Title: Cricetulus griseus I79_004556 Acidic leucine-rich nuclear phosphoprotein 32 family member

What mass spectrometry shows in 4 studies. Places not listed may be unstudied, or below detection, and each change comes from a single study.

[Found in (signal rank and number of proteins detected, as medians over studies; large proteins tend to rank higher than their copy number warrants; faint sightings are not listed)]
CHO-K1 cells; rank 890 of 4400 (3 studies, 590 to 960)
CHO-K1GS cells; rank 2200 of 4700 (1 study)

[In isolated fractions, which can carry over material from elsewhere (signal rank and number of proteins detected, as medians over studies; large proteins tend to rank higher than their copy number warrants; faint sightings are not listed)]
CHO cells, subcellular fractions pooled; rank 390 of 4600 (1 study)